Afadin, adherens junction formation factor (AFDN) in Bos taurus [A0A3Q1LN46]

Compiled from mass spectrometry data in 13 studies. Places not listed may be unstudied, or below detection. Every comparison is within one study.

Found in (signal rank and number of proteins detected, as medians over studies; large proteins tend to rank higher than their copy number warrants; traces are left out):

- arcuate nucleus: no. 340 of 4300 (1 study)
- MDBK cells: no. 490 of 3100 (1 study)
- MDBK cells (Bos taurus with Caprine alphaherpesvirus 1): no. 530 of 3100 (1 study)
- blastocyst: no. 790 of 2200 (2 studies, 310 to 1300)
- endometrial epithelial cells: no. 1000 of 1700 (1 study)
- anterior pituitary: no. 1600 of 3800 (1 study)
- embryo: no. 1100 of 1700 (1 study)
- rumen epithelium: no. 1500 of 3000 (1 study)
- testis: no. 2000 of 4400 (1 study)
- granulosa cells: no. 2700 of 4100 (1 study)
- kidney: no. 3200 of 5200 (1 study)

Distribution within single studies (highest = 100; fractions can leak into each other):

- blastocyst 100, 8-12 cell embryo 15, 4-6 cell embryo 13

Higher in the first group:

- pools of 4 in vivo-developed embryos from Holstein donor cows | blastocyst vs 8-12 cell stage | 5× (n=4)

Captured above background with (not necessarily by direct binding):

- immunoprecipitates from bovine testis | anti-alpha4s pull-down vs OX8 control antibody pull-down | 8× (n=4)

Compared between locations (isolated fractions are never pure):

- Bos taurus decellularized extracellular matrix | endometrium vs oviduct | 1.6× higher (n=10)